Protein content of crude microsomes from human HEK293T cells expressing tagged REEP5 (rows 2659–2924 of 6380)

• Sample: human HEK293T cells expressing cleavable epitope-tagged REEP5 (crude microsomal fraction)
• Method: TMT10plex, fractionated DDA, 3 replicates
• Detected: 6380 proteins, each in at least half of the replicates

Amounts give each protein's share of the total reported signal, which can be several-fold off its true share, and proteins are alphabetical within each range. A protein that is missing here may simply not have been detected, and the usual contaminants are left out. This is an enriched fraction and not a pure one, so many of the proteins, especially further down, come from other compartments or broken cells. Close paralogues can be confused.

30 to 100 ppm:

| gene | description | usual location |
| --- | --- | --- |
| AAK1 | AP2-associated protein kinase 1 | cell membrane and membrane |
| AAR2 | Protein AAR2 homolog |  |
| ABCB10 | ATP-binding cassette sub-family B member 10, mitochondrial | mitochondrion |
| ACTR2 | Actin-related protein 2 | cytoplasm and cytoskeleton |
| ACTR6 | Actin-related protein 6 | cytoplasm and cytoskeleton |
| ADCY3 | Adenylate cyclase type 3 | cell membrane and cytoplasm |
| ADCY9 | Adenylate cyclase type 9 | cell membrane |
| AFG2B | ATPase family gene 2 protein homolog B | cytoplasm and cytoskeleton |
| AGPAT1 | 1-acyl-sn-glycerol-3-phosphate acyltransferase alpha | endoplasmic reticulum |
| AKAP13 | A-kinase anchor protein 13 | cytoplasm and cytosol |
| ALG14 | UDP-N-acetylglucosamine transferase subunit ALG14 | endoplasmic reticulum |
| ANK3 | Ankyrin-3 | cytoplasm and cytoskeleton |
| ANKRD28 | Serine/threonine-protein phosphatase 6 regulatory ankyrin repeat subunit A | nucleus and nucleoplasm |
| ANLN | Anillin | nucleus and cytoplasm |
| APOL2 | Apolipoprotein L2 | cytoplasm |
| ARFGEF2 | Brefeldin A-inhibited guanine nucleotide-exchange protein 2 | cytoplasm and membrane |
| ARHGAP29 | Rho GTPase-activating protein 29 |  |
| ARHGEF11 | Rho guanine nucleotide exchange factor 11 | cytoplasm and membrane |
| ARHGEF2 | Rho guanine nucleotide exchange factor 2 | cytoplasm and cytoskeleton |
| ARL2BP | ADP-ribosylation factor-like protein 2-binding protein | cytoplasm and mitochondrion |
| ATG7 | Ubiquitin-like modifier-activating enzyme ATG7 | cytoplasm and preautophagosomal structure |
| ATP5PB | ATP synthase peripheral stalk subunit b, mitochondrial | mitochondrion |
| ATP6AP2 | Renin receptor | endoplasmic reticulum and lysosome |
| ATPAF2 | ATP synthase mitochondrial F1 complex assembly factor 2 | mitochondrion |
| B3GALT6 | Beta-1,3-galactosyltransferase 6 | Golgi |
| B3GAT3 | Galactosylgalactosylxylosylprotein 3-beta-glucuronosyltransferase 3 | Golgi |
| B4GALNT1 | Beta-1,4 N-acetylgalactosaminyltransferase 1 | Golgi |
| BAX | Apoptosis regulator BAX | mitochondrion and cytoplasm |
| BCCIP | BRCA2 and CDKN1A-interacting protein | nucleus and cytoplasm |
| C11orf98 | Uncharacterized protein C11orf98 |  |
| CAMSAP2 | Calmodulin-regulated spectrin-associated protein 2 | cytoplasm and cytoskeleton |
| CAPN2 | Calpain-2 catalytic subunit | cytoplasm and cell membrane |
| CAPN7 | Calpain-7 | nucleus |
| CBX1 | Chromobox protein homolog 1 | nucleus |
| CCDC12 | Coiled-coil domain-containing protein 12 |  |
| CCDC18 | Coiled-coil domain-containing protein 18 | cytoplasm and cytoskeleton |
| CCDC22 | Coiled-coil domain-containing protein 22 | endosome and cytoplasm |
| CCDC6 | Coiled-coil domain-containing protein 6 | cytoplasm and cytoskeleton |
| CCNB1 | G2/mitotic-specific cyclin-B1 | cytoplasm and nucleus |
| CCNH | Cyclin-H | nucleus |
| CEMIP2 | Cell surface hyaluronidase CEMIP2 | cell membrane |
| CEP250 | Centrosome-associated protein CEP250 | cytoplasm and perinuclear region |
| CEP78 | Centrosomal protein of 78 kDa | cytoplasm and cytoskeleton |
| CETN3 | Centrin-3 | cytoplasm and cytoskeleton |
| CHMP6 | Charged multivesicular body protein 6 | endomembrane system and endosome membrane |
| CHTF18 | Chromosome transmission fidelity protein 18 homolog | nucleus |
| CLIC4 | Chloride intracellular channel protein 4 | cytoplasm and cytoskeleton |
| COG1 | Conserved oligomeric Golgi complex subunit 1 | Golgi |
| COG6 | Conserved oligomeric Golgi complex subunit 6 | Golgi |
| COL6A1 | Collagen alpha-1(VI) chain | secreted and extracellular space |
| COPE | Coatomer subunit epsilon | cytoplasm and Golgi |
| COPS4 | COP9 signalosome complex subunit 4 | cytoplasm and nucleus |
| COPZ1 | Coatomer subunit zeta-1 | cytoplasm and Golgi |
| CPNE1 | Copine-1 | nucleus and cytoplasm |
| CREBBP | CREB-binding protein | cytoplasm and nucleus |
| CSK | Tyrosine-protein kinase CSK | cytoplasm and cell membrane |
| CSTB | Cystatin-B | cytoplasm and nucleus |
| CSTF1 | Cleavage stimulation factor subunit 1 | nucleus |
| CSTF2 | Cleavage stimulation factor subunit 2 | nucleus |
| CTBP2 | C-terminal-binding protein 2 | nucleus and synapse |
| DAAM1 | Disheveled-associated activator of morphogenesis 1 | cytoplasm and cytoskeleton |
| DDAH2 | Putative hydrolase DDAH2 | cytoplasm and mitochondrion |
| DHODH | Dihydroorotate dehydrogenase (quinone), mitochondrial | mitochondrion |
| DMAP1 | DNA methyltransferase 1-associated protein 1 | nucleus and cytoplasm |
| DNAJB4 | DnaJ homolog subfamily B member 4 | cytoplasm and cell membrane |
| DNAJC11 | DnaJ homolog subfamily C member 11 | mitochondrion |
| DNM3 | Dynamin-3 | cytoplasm and cytoskeleton |
| EI24 | Etoposide-induced protein 2.4 homolog | nucleus and cytoplasm |
| EIF2B2 | Translation initiation factor eIF2B subunit beta | cytoplasm and cytosol |
| ELP1 | Elongator complex protein 1 | cytoplasm and nucleus |
| EMC4 | ER membrane protein complex subunit 4 | endoplasmic reticulum |
| EMC8 | ER membrane protein complex subunit 8 | endoplasmic reticulum |
| ENDOD1 | Endonuclease domain-containing 1 protein | secreted |
| EPB41L1 | Band 4.1-like protein 1 | cytoplasm and cytoskeleton |
| EPN1 | Epsin-1 | cytoplasm and cell membrane |
| EPS15L1 | Epidermal growth factor receptor substrate 15-like 1 | cell membrane and nucleus |
| ERCC3 | General transcription and DNA repair factor IIH helicase/translocase subunit XPB | nucleus |
| ERG28 | Ergosterol biosynthetic protein 28 homolog | endoplasmic reticulum |
| ETFA | Electron transfer flavoprotein subunit alpha, mitochondrial | mitochondrion |
| EXOC2 | Exocyst complex component 2 | midbody and midbody ring |
| EXOC8 | Exocyst complex component 8 | cytoplasm and perinuclear region |
| EXOSC4 | Exosome complex component RRP41 | cytoplasm and nucleus |
| FARP2 | FERM, ARHGEF and pleckstrin domain-containing protein 2 |  |
| FHOD1 | FH1/FH2 domain-containing protein 1 | cytoplasm and cytoskeleton |
| FKBP14 | Peptidyl-prolyl cis-trans isomerase FKBP14 | endoplasmic reticulum |
| FNDC3B | Fibronectin type III domain-containing protein 3B | membrane |
| FRAS1 | Extracellular matrix organizing protein FRAS1 | cell membrane |
| FSAF1 | 40S small subunit processome assembly factor 1 | chromosome and nucleus |
| FUNDC2 | FUN14 domain-containing protein 2 | mitochondrion and nucleus |
| GALK1 | Galactokinase |  |
| GBE1 | 1,4-alpha-glucan-branching enzyme |  |
| GMDS | GDP-mannose 4,6 dehydratase |  |
| GMPPA | Mannose-1-phosphate guanylyltransferase regulatory subunit alpha | cytoplasm |
| GNPDA1 | Glucosamine-6-phosphate deaminase 1 | cytoplasm |
| GPALPP1 | GPALPP motifs-containing protein 1 |  |
| GPHN | Gephyrin | postsynaptic cell membrane and cell membrane |
| GRAMD4 | GRAM domain-containing protein 4 | mitochondrion and endoplasmic reticulum |
| HAUS6 | HAUS augmin-like complex subunit 6 | cytoplasm and cytoskeleton |
| HELZ2 | 3'-5' exoribonuclease HELZ2 | cytoplasm |
| HGS | Hepatocyte growth factor-regulated tyrosine kinase substrate | cytoplasm and early endosome membrane |
| HIRA | Protein HIRA | nucleus and pml body |
| HMG20A | High mobility group protein 20A | nucleus |
| HMGB3 | High mobility group protein B3 | nucleus and chromosome |
| HMGN5 | High mobility group nucleosome-binding domain-containing protein 5 | nucleus |
| HS2ST1 | Heparan sulfate 2-O-sulfotransferase 1 | Golgi |
| HSPB1 | Heat shock protein beta-1 | cytoplasm and nucleus |
| IDH2 | Isocitrate dehydrogenase [NADP], mitochondrial | mitochondrion |
| IFIT5 | Interferon-induced protein with tetratricopeptide repeats 5 | cell projection and ruffle membrane |
| IFNGR1 | Interferon gamma receptor 1 | cell membrane |
| IFT27 | Intraflagellar transport protein 27 homolog | cell projection and cilium |
| INTS3 | Integrator complex subunit 3 | nucleus and cytoplasm |
| INTS4 | Integrator complex subunit 4 | nucleus and cytoplasm |
| INTS7 | Integrator complex subunit 7 | nucleus and chromosome |
| ITPA | Inosine triphosphate pyrophosphatase | cytoplasm |
| KDM2A | Lysine-specific demethylase 2A | nucleus and nucleoplasm |
| KDSR | 3-ketodihydrosphingosine reductase | endoplasmic reticulum |
| KIF2C | Kinesin-like protein KIF2C | cytoplasm and cytoskeleton |
| KIFBP | KIF-binding protein | cytoplasm and cytoskeleton |
| KMT2B | Histone-lysine N-methyltransferase 2B | nucleus |
| LAMTOR3 | Ragulator complex protein LAMTOR3 | late endosome membrane |
| LIG1 | DNA ligase 1 | nucleus |
| LIMD2 | LIM domain-containing protein 2 | cytoplasm and nucleus |
| LMAN2L | VIP36-like protein | endoplasmic reticulum and Golgi |
| LPCAT3 | Lysophospholipid acyltransferase 5 | endoplasmic reticulum |
| LUZP1 | Leucine zipper protein 1 | cytoplasm and cytoskeleton |
| MAD1L1 | Mitotic spindle assembly checkpoint protein MAD1 | nucleus and chromosome |
| MANF | Mesencephalic astrocyte-derived neurotrophic factor | secreted and endoplasmic reticulum |
| MAP1A | Microtubule-associated protein 1A | cytoplasm and cytoskeleton |
| MAP7D1 | MAP7 domain-containing protein 1 | cytoplasm and cytoskeleton |
| MAPK14 | Mitogen-activated protein kinase 14 | cytoplasm and nucleus |
| MAST2 | Microtubule-associated serine/threonine-protein kinase 2 | cytoplasm and cytoskeleton |
| MAST3 | Microtubule-associated serine/threonine-protein kinase 3 | cytoplasm |
| MCTS1 | Malignant T-cell-amplified sequence 1 | cytoplasm |
| MEN1 | Menin | nucleus |
| METTL3 | N(6)-adenosine-methyltransferase catalytic subunit METTL3 | nucleus and cytoplasm |
| MGA | MAX gene-associated protein | nucleus |
| MIB1 | E3 ubiquitin-protein ligase MIB1 | cytoplasm and cytoskeleton |
| MINK1 | Misshapen-like kinase 1 | cytoplasm and postsynaptic density |
| MOB1B | MOB kinase activator 1B | cytoplasm and nucleus |
| MRPL24 | Large ribosomal subunit protein uL24m | mitochondrion |
| MRPL37 | Large ribosomal subunit protein mL37 | mitochondrion |
| MRPL41 | Large ribosomal subunit protein mL41 | mitochondrion |
| MRPL45 | Large ribosomal subunit protein mL45 | mitochondrion |
| MRPL46 | Large ribosomal subunit protein mL46 | mitochondrion |
| MRPL47 | Large ribosomal subunit protein uL29m | mitochondrion |
| MRPS15 | Small ribosomal subunit protein uS15m | mitochondrion |
| MRPS9 | Small ribosomal subunit protein uS9m | mitochondrion |
| MTMR1 | Phosphatidylinositol-3-phosphate phosphatase MTMR1 | cell membrane and cytoplasm |
| MTRF1L | Peptide chain release factor 1-like, mitochondrial | mitochondrion |
| NAE1 | NEDD8-activating enzyme E1 regulatory subunit | cell membrane |
| NAT14 | Probable N-acetyltransferase 14 | membrane |
| NCBP3 | Nuclear cap-binding protein subunit 3 | nucleus and cytoplasm |
| NDUFAF5 | Arginine-hydroxylase NDUFAF5, mitochondrial | mitochondrion |
| NEMP1 | Nuclear envelope integral membrane protein 1 | nucleus |
| NEU1 | Sialidase-1 | lysosome and cell membrane |
| NHERF1 | Na(+)/H(+) exchange regulatory cofactor NHE-RF1 | cytoplasm and apical cell membrane |
| NIF3L1 | NIF3-like protein 1 | cytoplasm and nucleus |
| NIPSNAP2 | Protein NipSnap homolog 2 | mitochondrion |
| NSMCE1 | Non-structural maintenance of chromosomes element 1 homolog | nucleus and chromosome |
| NSMCE4A | Non-structural maintenance of chromosomes element 4 homolog A | nucleus and chromosome |
| NSUN5 | 28S rRNA (cytosine-C(5))-methyltransferase | nucleus and nucleolus |
| NUF2 | Kinetochore protein Nuf2 | nucleus and chromosome |
| NUP153 | Nuclear pore complex protein Nup153 | nucleus and nuclear pore complex |
| OSBPL1A | Oxysterol-binding protein-related protein 1 | late endosome |
| OTUD6B | Deubiquitinase OTUD6B |  |
| P3H2 | Prolyl 3-hydroxylase 2 | endoplasmic reticulum and sarcoplasmic reticulum |
| PCMT1 | Protein-L-isoaspartate(D-aspartate) O-methyltransferase | cytoplasm and cytosol |
| PDLIM1 | PDZ and LIM domain protein 1 | cytoplasm and cytoskeleton |
| PDS5B | Sister chromatid cohesion protein PDS5 homolog B | nucleus |
| PECR | Peroxisomal trans-2-enoyl-CoA reductase | peroxisome |
| PELO | Protein pelota homolog | cytoplasm |
| PIGG | GPI ethanolamine phosphate transferase 2, catalytic subunit | endoplasmic reticulum |
| PLCB3 | 1-phosphatidylinositol 4,5-bisphosphate phosphodiesterase beta-3 | cytoplasm and membrane |
| PLD3 | 5'-3' exonuclease PLD3 | endoplasmic reticulum and lysosome |
| PNKP | Bifunctional polynucleotide phosphatase/kinase | nucleus and chromosome |
| POLR2F | DNA-directed RNA polymerases I, II, and III subunit RPABC2 | nucleus and nucleolus |
| PPIL3 | Peptidyl-prolyl cis-trans isomerase-like 3 |  |
| PPM1F | Protein phosphatase 1F |  |
| PPP1R7 | Protein phosphatase 1 regulatory subunit 7 | nucleus |
| PPP2R1B | Serine/threonine-protein phosphatase 2A 65 kDa regulatory subunit A beta isoform |  |
| PPP4C | Serine/threonine-protein phosphatase 4 catalytic subunit | cytoplasm and nucleus |
| PPT2 | Lysosomal thioesterase PPT2 | lysosome |
| PRC1 | Protein regulator of cytokinesis 1 | nucleus and cytoplasm |
| PRDM10 | PR domain zinc finger protein 10 | nucleus |
| PRDM15 | PR domain zinc finger protein 15 | nucleus |
| PRIM2 | DNA primase large subunit |  |
| PSME2 | Proteasome activator complex subunit 2 |  |
| PSME4 | Proteasome activator complex subunit 4 | cytoplasm and cytosol |
| PTPRS | Receptor-type tyrosine-protein phosphatase S | cell membrane and cell projection |
| PYCR2 | Pyrroline-5-carboxylate reductase 2 | cytoplasm and mitochondrion |
| RABEP2 | Rab GTPase-binding effector protein 2 | cytoplasm and early endosome |
| RABGAP1 | Rab GTPase-activating protein 1 | cytoplasm and cytosol |
| RABGEF1 | Rab5 GDP/GTP exchange factor | cytoplasm and early endosome |
| RALGPS2 | Ras-specific guanine nucleotide-releasing factor RalGPS2 | cytoplasm and cell membrane |
| RANBP9 | Ran-binding protein 9 | cytoplasm and nucleus |
| RB1CC1 | RB1-inducible coiled-coil protein 1 | nucleus and cytoplasm |
| RBFOX2 | RNA binding protein fox-1 homolog 2 | nucleus and cytoplasm |
| RBM5 | RNA-binding protein 5 | nucleus |
| RCL1 | RNA 3'-terminal phosphate cyclase-like protein | nucleus and nucleolus |
| RCOR1 | REST corepressor 1 | nucleus |
| REPS1 | RalBP1-associated Eps domain-containing protein 1 | membrane and clathrin-coated pit |
| RIC8A | Chaperone Ric-8A | cytoplasm and cell cortex |
| RNF2 | E3 ubiquitin-protein ligase RING2 | nucleus and cytoplasm |
| RPL37A | Large ribosomal subunit protein eL43 | cytoplasm |
| RPP30 | Ribonuclease P protein subunit p30 | nucleus and nucleolus |
| RPS28 | Small ribosomal subunit protein eS28 | cytoplasm and cytosol |
| RTRAF | RNA transcription, translation and transport factor protein | nucleus and cytoplasm |
| SACS | Sacsin | cytoplasm |
| SAMD4B | Protein Smaug homolog 2 | cytoplasm and nucleus |
| SCO2 | Protein SCO2 homolog, mitochondrial | mitochondrion |
| SELENOS | Selenoprotein S | endoplasmic reticulum and cytoplasm |
| SIK3 | Serine/threonine-protein kinase SIK3 | cytoplasm |
| SIL1 | Nucleotide exchange factor SIL1 | endoplasmic reticulum |
| SLC30A7 | Zinc transporter 7 | Golgi and cytoplasmic vesicle |
| SMARCAD1 | SWI/SNF-related matrix-associated actin-dependent regulator of chromatin subfamily A containing DEAD/H box 1 | nucleus and chromosome |
| SMC5 | Structural maintenance of chromosomes protein 5 | nucleus and chromosome |
| SNX17 | Sorting nexin-17 | cytoplasm and early endosome |
| SPAG5 | Sperm-associated antigen 5 | cytoplasm and cytoskeleton |
| SPDL1 | Protein Spindly | cytoplasm and cytoskeleton |
| SREBF1 | Sterol regulatory element-binding protein 1 | endoplasmic reticulum and Golgi |
| STAT3 | Signal transducer and activator of transcription 3 | cytoplasm and nucleus |
| STOM | Stomatin | cell membrane and cytoplasm |
| SULF1 | Extracellular sulfatase Sulf-1 | endoplasmic reticulum and Golgi |
| SUPT20H | Transcription factor SPT20 homolog | nucleus |
| SYAP1 | Synapse-associated protein 1 | cytoplasm and perinuclear region |
| TAOK1 | Serine/threonine-protein kinase TAO1 | cytoplasm |
| TBC1D15 | TBC1 domain family member 15 | cytoplasm |
| TBL1X | F-box-like/WD repeat-containing protein TBL1X | nucleus |
| TBL1XR1 | F-box-like/WD repeat-containing protein TBL1XR1 | nucleus |
| TCP11L1 | T-complex protein 11-like protein 1 |  |
| TDRD3 | Tudor domain-containing protein 3 | cytoplasm and nucleus |
| THNSL1 | Threonine synthase-like 1 |  |
| TMEM161A | Transmembrane protein 161A | membrane |
| TMEM41B | Transmembrane protein 41B | endoplasmic reticulum and endomembrane system |
| TOMM40 | Mitochondrial import receptor subunit TOM40 homolog | mitochondrion |
| TOR1A | Torsin-1A | endoplasmic reticulum and nucleus |
| TP53RK | EKC/KEOPS complex subunit TP53RK | cytoplasm and nucleus |
| TRABD | TraB domain-containing protein |  |
| TRIM26 | Tripartite motif-containing protein 26 | cytoplasm and nucleus |
| TRMT10C | tRNA methyltransferase 10 homolog C | mitochondrion |
| TUBE1 | Tubulin epsilon chain | cytoplasm and cytoskeleton |
| TUBGCP6 | Gamma-tubulin complex component 6 | cytoplasm and cytoskeleton |
| TXLNG | Gamma-taxilin | nucleus and cytoplasm |
| UACA | Uveal autoantigen with coiled-coil domains and ankyrin repeats | nucleus and cytoplasm |
| UBAP2 | Ubiquitin-associated protein 2 | nucleus and chromosome |
| UBE4B | Ubiquitin conjugation factor E4 B | cytoplasm and nucleus |
| UBLCP1 | Ubiquitin-like domain-containing CTD phosphatase 1 | nucleus |
| UBXN1 | UBX domain-containing protein 1 | cytoplasm |
| UHRF1 | E3 ubiquitin-protein ligase UHRF1 | nucleus |
| UTP3 | Something about silencing protein 10 | nucleus and nucleolus |
| VMP1 | Vacuole membrane protein 1 | endoplasmic reticulum and cell membrane |
| VPS13C | Intermembrane lipid transfer protein VPS13C | mitochondrion and lipid droplet |
| VPS51 | Vacuolar protein sorting-associated protein 51 homolog | Golgi and recycling endosome |
| VWA8 | von Willebrand factor A domain-containing protein 8 | mitochondrion and peroxisome |
| WASHC5 | WASH complex subunit 5 | cytoplasm and cytosol |
| WDR11 | WD repeat-containing protein 11 | cytoplasm and cytoskeleton |
| WDR82 | WD repeat-containing protein 82 | nucleus and chromosome |
| WWP2 | NEDD4-like E3 ubiquitin-protein ligase WWP2 | nucleus |
| XPO4 | Exportin-4 | cytoplasm and nucleus |
| XRN1 | 5'-3' exoribonuclease 1 | cytoplasm |
| YIF1B | Protein YIF1B | endoplasmic reticulum and Golgi |
| ZC3H4 | Zinc finger CCCH domain-containing protein 4 | chromosome |
| ZFX | Zinc finger X-chromosomal protein | nucleus |
| ZNF445 | Zinc finger protein 445 | nucleus |
| ZNF598 | E3 ubiquitin-protein ligase ZNF598 | cytoplasm and cytosol |
| ZNF711 | Zinc finger protein 711 | nucleus |